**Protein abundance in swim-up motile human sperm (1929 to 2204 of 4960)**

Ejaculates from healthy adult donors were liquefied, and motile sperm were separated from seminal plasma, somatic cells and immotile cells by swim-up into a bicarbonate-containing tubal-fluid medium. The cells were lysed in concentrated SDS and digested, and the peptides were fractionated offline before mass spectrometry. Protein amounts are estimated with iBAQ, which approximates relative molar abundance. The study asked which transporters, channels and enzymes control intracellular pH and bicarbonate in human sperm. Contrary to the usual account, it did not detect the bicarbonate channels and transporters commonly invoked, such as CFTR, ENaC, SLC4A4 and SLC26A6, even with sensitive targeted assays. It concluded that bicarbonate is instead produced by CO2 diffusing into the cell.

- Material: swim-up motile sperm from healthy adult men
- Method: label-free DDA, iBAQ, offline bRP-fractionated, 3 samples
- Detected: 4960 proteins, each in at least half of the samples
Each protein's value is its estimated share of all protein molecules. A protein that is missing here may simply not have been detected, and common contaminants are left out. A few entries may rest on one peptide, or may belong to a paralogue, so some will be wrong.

NUDCD1: 31 ppm; CFAP65: 31 ppm; LRRC71: 31 ppm; BASP1: 31 ppm; SNRPF: 31 ppm, detected in 2 of 3; EFCAB2: 31 ppm; ART5: 31 ppm, detected in 2 of 3; NCSTN: 31 ppm; MGST3: 31 ppm, detected in 2 of 3; MROH2B: 31 ppm; TEX36: 31 ppm, detected in 2 of 3; SCAMP3: 31 ppm; SPARC: 31 ppm; DEFB119: 31 ppm; PFDN4: 31 ppm; PRMT1: 31 ppm; LMNA: 31 ppm; IMMP1L: 31 ppm; PPP5C: 31 ppm; DDAH2: 31 ppm; BOLA3: 31 ppm; CREM: 31 ppm; GCLC: 31 ppm; ALOX5: 31 ppm; USP4: 31 ppm; BOD1L2: 31 ppm.
FLAD1: 31 ppm; AIP: 30 ppm; RAB32: 30 ppm; CIAPIN1: 30 ppm; CKAP4: 30 ppm; SLC25A2: 30 ppm; TTC12: 30 ppm; LRRC74A: 30 ppm; TMBIM6: 30 ppm; BCKDHB: 30 ppm; TBCE: 30 ppm; PPOX: 30 ppm; ZG16B: 30 ppm; FKBP8: 30 ppm; PRAF2: 30 ppm; POTEE/POTEI/POTEF/…: 30 ppm; ATG4B: 30 ppm; ILVBL: 30 ppm; SET/SETSIP: 30 ppm; ATAD3A: 30 ppm; CHMP2A: 30 ppm; ADCK5: 30 ppm; FAM81B: 29 ppm; SCRN1: 29 ppm; STPG3: 29 ppm; GET4: 29 ppm.
FLNA: 29 ppm; SQOR: 29 ppm; SELENOT: 29 ppm; L2HGDH: 29 ppm; CPE: 29 ppm; DSP: 29 ppm; SRSF7: 29 ppm; PRXL2A: 29 ppm; NAP1L4: 29 ppm; GCSH: 29 ppm; AP4S1: 29 ppm; AGPAT5: 29 ppm; TK2: 29 ppm; S100A10: 29 ppm, detected in 2 of 3; CCDC90B: 29 ppm; NMNAT1: 28 ppm; ITPRIPL1: 28 ppm; LETMD1: 28 ppm; ILF2: 28 ppm, detected in 2 of 3; SNX6: 28 ppm; RNASET2: 28 ppm; NDUFB11: 28 ppm; TTC21A: 28 ppm; TPMT: 28 ppm, detected in 2 of 3; EIF2B5: 28 ppm; C5orf52: 28 ppm.
MARCHF5: 28 ppm; PDCD6: 28 ppm; RAB5B: 28 ppm; SPTBN2: 28 ppm; SLC9B1: 28 ppm; MAP2K1: 28 ppm; EIF2S2: 28 ppm; RAD23A: 28 ppm; CNP: 28 ppm; HLA-A: 28 ppm, detected in 2 of 3; CPNE1: 28 ppm; OLA1: 28 ppm; SIGMAR1: 28 ppm; TRAPPC4: 27 ppm; MAGT1: 27 ppm; COPS2: 27 ppm; UGDH: 27 ppm; CAMK2A: 27 ppm; BCKDHA: 27 ppm; SEH1L: 27 ppm; RPS4X: 27 ppm; CTSH: 27 ppm; GMPPA: 27 ppm; SURF4: 27 ppm; MMEL1: 27 ppm; FTL: 27 ppm, detected in 2 of 3.
HLA-C: 27 ppm, detected in 2 of 3; FAM221B: 27 ppm; NHLRC2: 27 ppm; TMEM70: 27 ppm; TMEM275: 27 ppm, detected in 2 of 3; S100A16: 27 ppm, detected in 2 of 3; SERINC3: 27 ppm; FBLN2: 27 ppm; PCK2: 27 ppm; PLAA: 27 ppm; BCAP31: 27 ppm; SEC61A1: 27 ppm, detected in 2 of 3; RELA: 27 ppm; BNIP1: 27 ppm; EIPR1: 27 ppm; PPP2R5E: 27 ppm; HNRNPU: 27 ppm, detected in 2 of 3; MT-CYB: 27 ppm; PEPD: 27 ppm; CRYM: 27 ppm; ATXN10: 27 ppm; FERMT3: 27 ppm, detected in 2 of 3; EXOSC4: 27 ppm; NUP85: 27 ppm; CHAC2: 26 ppm; AP2B1: 26 ppm.
SNAP29: 26 ppm; PPP6R1: 26 ppm; PEX16: 26 ppm; ASAH1: 26 ppm; LRRC57: 26 ppm; ADGB: 26 ppm; SLC25A22: 26 ppm; HNRNPH1: 26 ppm; EIF2B2: 26 ppm; RAP1GDS1: 26 ppm; THOP1: 26 ppm; TLN1: 26 ppm; NPTN: 26 ppm; PPM1B: 26 ppm; CCDC146: 26 ppm; LSS: 26 ppm; INSL6: 26 ppm; MYO1C: 26 ppm; RMC1: 26 ppm; RCN1: 26 ppm, detected in 2 of 3; MORN2: 26 ppm; DNAH5: 26 ppm; MCAT: 26 ppm; RALB: 26 ppm; SMIM20: 26 ppm, detected in 2 of 3; IDE: 26 ppm.
ARPC5L: 26 ppm; WDR48: 26 ppm; RNF123: 26 ppm; CBR3: 26 ppm, detected in 2 of 3; GORASP2: 26 ppm; MTPN: 26 ppm; YIF1A: 26 ppm; NUDCD3: 26 ppm; RFK: 26 ppm; ALDH6A1: 26 ppm; SLC6A16: 26 ppm; SLC25A14: 25 ppm; CHMP4B: 25 ppm; ACOT8: 25 ppm; HGD: 25 ppm, detected in 2 of 3; LGALSL: 25 ppm; ENOPH1: 25 ppm; PRUNE1: 25 ppm; PGGT1B: 25 ppm, detected in 2 of 3; CHMP6: 25 ppm; GMPR2: 25 ppm; TOLLIP: 25 ppm; CBY3: 25 ppm; PPP6R2: 25 ppm; GNPNAT1: 25 ppm, detected in 2 of 3; TST: 25 ppm.
TTC19: 25 ppm; METAP1: 25 ppm; DDX19A/DDX19B: 25 ppm; SRP9: 25 ppm; RBBP9: 25 ppm, detected in 2 of 3; GLG1: 25 ppm; DEFB118: 25 ppm, detected in 2 of 3; ALDH16A1: 25 ppm; PYGL: 25 ppm; EML2: 25 ppm; AGPS: 25 ppm; EIF2B4: 25 ppm; GIT1: 25 ppm; VASP: 25 ppm, detected in 2 of 3; METAP2: 25 ppm; RNASE4: 25 ppm; CATSPER3: 25 ppm; ENO3: 25 ppm, detected in 2 of 3; PUDP: 24 ppm, detected in 2 of 3; PHKG2: 24 ppm; USP2: 24 ppm; TM9SF4: 24 ppm; MLST8: 24 ppm; LRRC37A3: 24 ppm; PFN4: 24 ppm; ZBTB43: 24 ppm.
LIPE: 24 ppm; AK3: 24 ppm; TMEM50B: 24 ppm; PRPSAP2: 24 ppm; HOOK1: 24 ppm; TEX29: 24 ppm; ERMP1: 24 ppm; MAPT: 24 ppm, detected in 2 of 3; DDX17: 24 ppm, detected in 2 of 3; RASA4/RASA4B: 24 ppm, detected in 2 of 3; RAB13: 24 ppm; MCUR1: 24 ppm; IFT20: 24 ppm, detected in 2 of 3; ME1: 24 ppm; MCU: 24 ppm; RBM12B: 24 ppm; UBL3: 24 ppm; MCCC2: 23 ppm; DUSP3: 23 ppm; EZR: 23 ppm; ARMH1: 23 ppm; TMEM109: 23 ppm, detected in 2 of 3; LMNB2: 23 ppm; VPS28: 23 ppm; SEPHS1: 23 ppm; TMEM258: 23 ppm, detected in 2 of 3.
RPS6KA3: 23 ppm; IFT56: 23 ppm; CATSPERD: 23 ppm; COX7A2L: 23 ppm; STEAP4: 23 ppm, detected in 2 of 3; SNX9: 23 ppm; FDPS: 23 ppm; SCFD1: 23 ppm; RPS10/RPS10P5: 23 ppm; THEM4: 23 ppm; HDAC6: 23 ppm; ADK: 23 ppm; GALE: 23 ppm; CCDC196: 23 ppm; OCIAD1: 23 ppm; HS1BP3: 23 ppm; PTER: 23 ppm; ETHE1: 23 ppm; BAG1: 23 ppm; TWF1: 23 ppm; SUMO1: 23 ppm; VCL: 23 ppm; MAPRE1: 23 ppm; LXN: 23 ppm, detected in 2 of 3; IFT70A: 23 ppm; GCLM: 23 ppm.
ADAM30: 23 ppm; CDK5: 23 ppm; NNT: 22 ppm; CACNA2D2: 22 ppm; CATSPERE: 22 ppm; NAA15: 22 ppm; COPS7A: 22 ppm; C8orf82: 22 ppm; PDPR: 22 ppm; TBK1: 22 ppm; CERK: 22 ppm; CADM1: 22 ppm; MINDY3: 22 ppm; CFL2: 22 ppm; GNA11: 22 ppm; TMEM191B/TMEM191C: 22 ppm.